# Triticum aestivum Avenin-like b2 (P0CZ05)

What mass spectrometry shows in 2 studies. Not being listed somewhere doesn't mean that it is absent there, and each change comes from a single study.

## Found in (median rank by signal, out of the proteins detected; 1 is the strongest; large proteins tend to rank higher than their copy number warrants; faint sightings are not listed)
- wheat flour | no. 26 of 1900 (1 study)
- sourdough (microbial community with Triticum aestivum) | no. 39 of 2500 (1 study)

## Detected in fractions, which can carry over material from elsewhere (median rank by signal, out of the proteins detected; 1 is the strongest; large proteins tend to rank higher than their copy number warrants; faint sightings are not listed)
- grain flour, albumin/globulin extract | no. 150 of 530 (1 study)